**lpdA (Dihydrolipoyl dehydrogenase), Rhizobium favelukesii**

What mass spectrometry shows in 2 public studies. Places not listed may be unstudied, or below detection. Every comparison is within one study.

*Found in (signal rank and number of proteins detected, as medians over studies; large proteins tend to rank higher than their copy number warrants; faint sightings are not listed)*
- cultured cells — no. 250 of 3300 (1 study)

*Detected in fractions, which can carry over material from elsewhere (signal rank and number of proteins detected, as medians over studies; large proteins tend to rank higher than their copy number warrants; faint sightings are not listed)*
- cultured cells, membranes — no. 16 of 2800 (1 study)
- cultured cells, cytosol — no. 90 of 1800 (1 study)